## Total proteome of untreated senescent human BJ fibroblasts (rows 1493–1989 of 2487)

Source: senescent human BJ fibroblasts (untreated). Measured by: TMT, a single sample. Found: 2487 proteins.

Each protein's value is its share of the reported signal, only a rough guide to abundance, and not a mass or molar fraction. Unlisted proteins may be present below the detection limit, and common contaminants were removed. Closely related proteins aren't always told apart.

- SAMD9 [31 ppm]
- KIF13A [31 ppm]
- AGL [31 ppm]
- SET [31 ppm]
- EXOC3 [31 ppm]
- CPA4 [31 ppm]
- WASHC1 [31 ppm]
- VAPB [31 ppm]
- ACOT13 [31 ppm]
- PPP1R14B [31 ppm]
- SLK [31 ppm]
- TMED4 [31 ppm]
- PAICS [31 ppm]
- DNAJC8 [31 ppm]
- RHOQ [30 ppm]
- QDPR [30 ppm]
- KDELR1 [30 ppm]
- SFPQ [30 ppm]
- UGGT2 [30 ppm]
- IFI16 [30 ppm]
- LAMB1 [30 ppm]
- UBE2Z [30 ppm]
- NIBAN1 [30 ppm]
- CCDC47 [30 ppm]
- PIP4K2B [30 ppm]
- TIA1 [30 ppm]
- NAP1L1 [30 ppm]
- HM13 [30 ppm]
- MYD88 [30 ppm]
- NCSTN [30 ppm]
- IVD [29 ppm]
- TIPRL [29 ppm]
- CSTF3 [29 ppm]
- PITPNB [29 ppm]
- H2BC12 [29 ppm]
- DIAPH1 [29 ppm]
- SUMF1 [29 ppm]
- ARHGEF7 [29 ppm]
- ATP6V0D1 [29 ppm]
- UMPS [29 ppm]
- TBK1 [29 ppm]
- ATP6AP1 [29 ppm]
- SKIC2 [29 ppm]
- TNKS1BP1 [29 ppm]
- SPTLC2 [29 ppm]
- ODR4 [29 ppm]
- SF3B1 [29 ppm]
- CPNE3 [28 ppm]
- KCMF1 [28 ppm]
- UBFD1 [28 ppm]
- MRPL37 [28 ppm]
- NEDD4 [28 ppm]
- B4GALT1 [28 ppm]
- LONP1 [28 ppm]
- NUP50 [28 ppm]
- ANTXR1 [28 ppm]
- PKD2 [28 ppm]
- UBE2L6 [28 ppm]
- POGLUT2 [28 ppm]
- PXDN [28 ppm]
- TOR1AIP1 [28 ppm]
- RAD50 [27 ppm]
- NUP62 [27 ppm]
- ADSS2 [27 ppm]
- ADAM9 [27 ppm]
- ENOPH1 [27 ppm]
- MRPL28 [27 ppm]
- EIF2B3 [27 ppm]
- RTCA [27 ppm]
- BNIP1 [27 ppm]
- EDC4 [27 ppm]
- GAK [27 ppm]
- SNX3 [26 ppm]
- SPATS2L [26 ppm]
- NASP [26 ppm]
- ACAD9 [26 ppm]
- NEXN [26 ppm]
- EMC3 [26 ppm]
- BTF3L4 [26 ppm]
- PLXNA3 [26 ppm]
- BSDC1 [26 ppm]
- HSPA14 [26 ppm]
- ALG1 [26 ppm]
- WDR26 [26 ppm]
- THADA [26 ppm]
- PPP3CA [26 ppm]
- SEC14L2 [26 ppm]
- LSM2 [26 ppm]
- NAP1L4 [26 ppm]
- AGFG1 [26 ppm]
- VPS26C [26 ppm]
- CPT2 [26 ppm]
- TCOF1 [26 ppm]
- TRNT1 [26 ppm]
- XPO7 [26 ppm]
- SLC25A13 [26 ppm]
- UBA5 [26 ppm]
- STX18 [26 ppm]
- RAB11FIP5 [26 ppm]
- NUP205 [26 ppm]
- RPLP1 [26 ppm]
- ARMT1 [25 ppm]
- RPL27A [25 ppm]
- SERBP1 [25 ppm]
- TRAPPC4 [25 ppm]
- SAMD4B [25 ppm]
- PTGR1 [25 ppm]
- VPS45 [25 ppm]
- EXOC7 [25 ppm]
- HMGA1 [25 ppm]
- UEVLD [25 ppm]
- GAA [25 ppm]
- TRIP10 [25 ppm]
- PIGT [25 ppm]
- AP3M1 [25 ppm]
- ANKMY2 [25 ppm]
- TXLNA [25 ppm]
- MAPK9 [25 ppm]
- NAE1 [25 ppm]
- HPRT1 [25 ppm]
- BROX [25 ppm]
- ITSN1 [24 ppm]
- WASL [24 ppm]
- MVD [24 ppm]
- EXOC2 [24 ppm]
- TMED3 [24 ppm]
- HSPG2 [24 ppm]
- GFUS [24 ppm]
- RELCH [24 ppm]
- DAD1 [24 ppm]
- PMVK [24 ppm]
- BABAM1 [24 ppm]
- SFXN1 [24 ppm]
- EPG5 [24 ppm]
- MCCC2 [24 ppm]
- COMMD4 [24 ppm]
- GMPPB [24 ppm]
- MAPRE1 [24 ppm]
- TBCE [24 ppm]
- CAPN5 [24 ppm]
- NDUFS2 [24 ppm]
- TYMP [24 ppm]
- SETD3 [24 ppm]
- PRKAB1 [24 ppm]
- ARHGAP29 [24 ppm]
- UBE3A [23 ppm]
- EPM2AIP1 [23 ppm]
- ATG4B [23 ppm]
- EIF4B [23 ppm]
- FBN1 [23 ppm]
- PPP3R1 [23 ppm]
- MYO1E [23 ppm]
- CDIPT [23 ppm]
- TOMM34 [23 ppm]
- GPD2 [23 ppm]
- PANX1 [23 ppm]
- SF3A1 [23 ppm]
- CUX1 [23 ppm]
- NOP58 [23 ppm]
- TUBGCP2 [23 ppm]
- ATP5F1D [23 ppm]
- PUF60 [23 ppm]
- FNTA [23 ppm]
- SKP1 [23 ppm]
- COG6 [23 ppm]
- FHIP2B [23 ppm]
- MAP1S [23 ppm]
- FAM3C [22 ppm]
- TBCD [22 ppm]
- FLAD1 [22 ppm]
- SPTLC1 [22 ppm]
- FAHD1 [22 ppm]
- ETFDH [22 ppm]
- COG3 [22 ppm]
- MAP2K4 [22 ppm]
- ITM2B [22 ppm]
- RPS18 [22 ppm]
- YME1L1 [22 ppm]
- RPA3 [22 ppm]
- KDELR2 [22 ppm]
- GALK1 [22 ppm]
- AAK1 [22 ppm]
- DNPH1 [22 ppm]
- NEK9 [22 ppm]
- COL1A1 [22 ppm]
- SLC12A4 [22 ppm]
- RP2 [22 ppm]
- ARHGEF2 [22 ppm]
- CNP [22 ppm]
- TBL2 [22 ppm]
- TRIM21 [22 ppm]
- NAA15 [22 ppm]
- TST [21 ppm]
- B3GLCT [21 ppm]
- TAOK1 [21 ppm]
- OAS2 [21 ppm]
- CDH13 [21 ppm]
- PSMD4 [21 ppm]
- TNS1 [21 ppm]
- PRMT5 [21 ppm]
- NUDCD3 [21 ppm]
- NT5DC1 [21 ppm]
- PRKCD [21 ppm]
- FILIP1L [21 ppm]
- GOLPH3 [21 ppm]
- VPS35L [21 ppm]
- SNX5 [21 ppm]
- WNK1 [21 ppm]
- PDIA5 [21 ppm]
- DAP3 [21 ppm]
- DOP1B [21 ppm]
- UBR1 [21 ppm]
- LNPK [21 ppm]
- CLIP2 [21 ppm]
- TOM1 [21 ppm]
- HNRNPLL [21 ppm]
- CTIF [21 ppm]
- GEMIN5 [20 ppm]
- GOLGA1 [20 ppm]
- BLMH [20 ppm]
- ACACA [20 ppm]
- PRPSAP2 [20 ppm]
- PTPN12 [20 ppm]
- LPXN [20 ppm]
- DNAJB11 [20 ppm]
- DHX29 [20 ppm]
- USP10 [20 ppm]
- DFFA [20 ppm]
- EHBP1 [20 ppm]
- CMAS [20 ppm]
- M6PR [20 ppm]
- MCFD2 [20 ppm]
- CPOX [20 ppm]
- SNX9 [20 ppm]
- MYO9B [20 ppm]
- ACSL1 [19 ppm]
- CLUH [19 ppm]
- SRP19 [19 ppm]
- GNB4 [19 ppm]
- RAB32 [19 ppm]
- ISOC1 [19 ppm]
- UBE4A [19 ppm]
- DYNC1LI1 [19 ppm]
- WDR44 [19 ppm]
- GNPDA1 [19 ppm]
- REPS1 [19 ppm]
- CNTNAP1 [19 ppm]
- CUL5 [19 ppm]
- UQCRC1 [19 ppm]
- ARL6IP5 [19 ppm]
- PSMD10 [19 ppm]
- OGA [19 ppm]
- CRKL [19 ppm]
- CROT [19 ppm]
- RPL36 [19 ppm]
- CDC42BPA [19 ppm]
- DHRSX [19 ppm]
- NDRG1 [19 ppm]
- TIAL1 [19 ppm]
- CDKN2AIP [19 ppm]
- LSS [19 ppm]
- SAMD4A [19 ppm]
- SDHA [19 ppm]
- PRPF8 [19 ppm]
- CNRIP1 [19 ppm]
- ERLEC1 [18 ppm]
- SH3BP4 [18 ppm]
- WDR11 [18 ppm]
- TBC1D13 [18 ppm]
- NAA50 [18 ppm]
- SEC13 [18 ppm]
- TECR [18 ppm]
- RAB22A [18 ppm]
- TNS3 [18 ppm]
- FRYL [18 ppm]
- COMMD9 [18 ppm]
- CTBP1 [18 ppm]
- GCLM [18 ppm]
- SERPINB2 [18 ppm]
- MESD [18 ppm]
- FAT1 [18 ppm]
- YIPF3 [18 ppm]
- RUFY2 [18 ppm]
- MICOS13 [18 ppm]
- CNOT9 [18 ppm]
- MAN2B2 [18 ppm]
- NOSIP [18 ppm]
- ZC3HAV1 [17 ppm]
- USP4 [17 ppm]
- IKBKB [17 ppm]
- TOM1L2 [17 ppm]
- IPO4 [17 ppm]
- SNU13 [17 ppm]
- RPRD1A [17 ppm]
- AGO2 [17 ppm]
- ZZEF1 [17 ppm]
- DNAJC11 [17 ppm]
- DOCK1 [17 ppm]
- ZNFX1 [17 ppm]
- NDUFS3 [17 ppm]
- TOMM22 [17 ppm]
- CUL3 [17 ppm]
- VPS37B [17 ppm]
- CEPT1 [17 ppm]
- PDE5A [17 ppm]
- LYPLA1 [17 ppm]
- NSDHL [17 ppm]
- NT5DC2 [17 ppm]
- STRIP1 [17 ppm]
- CAD [17 ppm]
- ACOX3 [17 ppm]
- UBE2K [17 ppm]
- BLVRA [17 ppm]
- FDFT1 [17 ppm]
- TSNAX [17 ppm]
- CYP20A1 [17 ppm]
- OCRL [16 ppm]
- IQGAP3 [16 ppm]
- DCTD [16 ppm]
- BLOC1S6 [16 ppm]
- MALT1 [16 ppm]
- TCP11L1 [16 ppm]
- TTYH3 [16 ppm]
- NTPCR [16 ppm]
- LIMCH1 [16 ppm]
- KYAT3 [16 ppm]
- SF3B2 [16 ppm]
- TMSB10 [16 ppm]
- IGFBP3 [16 ppm]
- CYLD [16 ppm]
- NOTCH2 [16 ppm]
- FADD [16 ppm]
- USP19 [16 ppm]
- IFIT5 [16 ppm]
- PEX3 [16 ppm]
- NPC1 [16 ppm]
- TSC2 [16 ppm]
- TJP1 [16 ppm]
- PCYT2 [16 ppm]
- SIAE [16 ppm]
- LOXL2 [15 ppm]
- CSK [15 ppm]
- AP1S1 [15 ppm]
- PRCP [15 ppm]
- CAVIN2 [15 ppm]
- IMPA1 [15 ppm]
- MTA2 [15 ppm]
- ITGA3 [15 ppm]
- LIG4 [15 ppm]
- TACC1 [15 ppm]
- HEXA [15 ppm]
- DBNL [15 ppm]
- DERA [15 ppm]
- DNAJA3 [15 ppm]
- CRK [15 ppm]
- ME1 [15 ppm]
- XRN2 [15 ppm]
- ANKRD13A [15 ppm]
- IPO11 [15 ppm]
- ARMC2 [15 ppm]
- CNST [15 ppm]
- RBMXL2 [15 ppm]
- SDR39U1 [15 ppm]
- ERGIC2 [14 ppm]
- SERPINB9 [14 ppm]
- ENPP1 [14 ppm]
- MT1E [14 ppm]
- ATG7 [14 ppm]
- HECTD3 [14 ppm]
- MAPK8 [14 ppm]
- CSNK2A2 [14 ppm]
- TBC1D9B [14 ppm]
- SBF1 [14 ppm]
- GIT2 [14 ppm]
- MOB4 [14 ppm]
- PARP14 [14 ppm]
- APLP2 [14 ppm]
- GSTT1 [14 ppm]
- TRIP6 [14 ppm]
- POP1 [14 ppm]
- APEH [14 ppm]
- GNPNAT1 [14 ppm]
- EIF2D [14 ppm]
- PPP2R5E [14 ppm]
- CDC73 [14 ppm]
- H6PD [14 ppm]
- TSG101 [14 ppm]
- ANO10 [14 ppm]
- EMC7 [14 ppm]
- VPS8 [14 ppm]
- OSBPL8 [14 ppm]
- AKR1C1 [14 ppm]
- UBXN1 [14 ppm]
- FDPS [13 ppm]
- GEMIN4 [13 ppm]
- PSMB2 [13 ppm]
- CTBS [13 ppm]
- BCS1L [13 ppm]
- RANBP3 [13 ppm]
- DNAAF10 [13 ppm]
- RPS15A [13 ppm]
- FBL [13 ppm]
- WASHC3 [13 ppm]
- ARHGEF1 [13 ppm]
- SLC35B3 [13 ppm]
- JUP [13 ppm]
- MPDZ [13 ppm]
- SF3A2 [13 ppm]
- UBASH3B [13 ppm]
- DDX46 [13 ppm]
- ARHGAP12 [13 ppm]
- PDGFRB [13 ppm]
- ALKBH5 [13 ppm]
- SLC25A20 [13 ppm]
- RAB43 [13 ppm]
- HP1BP3 [13 ppm]
- FBXL8 [13 ppm]
- HEATR5A [13 ppm]
- COG4 [13 ppm]
- IDE [13 ppm]
- NAGA [13 ppm]
- KIF1C [13 ppm]
- BBS1 [13 ppm]
- TBC1D2B [13 ppm]
- CAB39 [13 ppm]
- SUN2 [13 ppm]
- RAP2B [13 ppm]
- MRPL11 [13 ppm]
- MARCKS [13 ppm]
- DPP4 [13 ppm]
- QSOX2 [13 ppm]
- ANAPC1 [13 ppm]
- CLCC1 [13 ppm]
- RPP40 [12 ppm]
- BAG5 [12 ppm]
- CRELD1 [12 ppm]
- MARK2 [12 ppm]
- SNX17 [12 ppm]
- PLEKHO2 [12 ppm]
- SQOR [12 ppm]
- HECTD1 [12 ppm]
- GIGYF2 [12 ppm]
- SHOC2 [12 ppm]
- PRUNE2 [12 ppm]
- TAPBP [12 ppm]
- RHOG [12 ppm]
- MOCS3 [12 ppm]
- CCAR1 [12 ppm]
- NT5C [12 ppm]
- PDPR [12 ppm]
- COG8 [12 ppm]
- PKN1 [12 ppm]
- BRCC3 [12 ppm]
- HTRA2 [12 ppm]
- PNPO [12 ppm]
- CTTN [12 ppm]
- LRRC8D [12 ppm]
- PREB [11 ppm]
- ATP6V1C1 [11 ppm]
- PSME4 [11 ppm]
- UPF2 [11 ppm]
- C2CD2 [11 ppm]
- VAC14 [11 ppm]
- NHLRC2 [11 ppm]
- PDS5A [11 ppm]
- CD276 [11 ppm]
- SRP14 [11 ppm]
- TRAPPC8 [11 ppm]
- PLD3 [11 ppm]
- SUCLG2 [11 ppm]
- NDUFA10 [11 ppm]
- FCHO2 [11 ppm]
- AGO3 [11 ppm]
- CASP4 [11 ppm]
- FYCO1 [11 ppm]
- COX5B [11 ppm]
- LPCAT1 [11 ppm]
- TRIO [11 ppm]
- EIF3J [11 ppm]
- HDAC2 [11 ppm]
- MYO9A [11 ppm]
- TRAPPC6B [11 ppm]
- CHD4 [11 ppm]
- LGALS3BP [11 ppm]
- SASH1 [11 ppm]
- GSTM2 [11 ppm]
- INPP5A [11 ppm]
- IGF2BP3 [11 ppm]
- EHHADH [11 ppm]
- LTN1 [11 ppm]
- SEPHS1 [11 ppm]
- ELAC2 [11 ppm]
- DTD1 [11 ppm]
- TSN [11 ppm]
- TBCK [11 ppm]
- NFS1 [11 ppm]
- GCAT [10 ppm]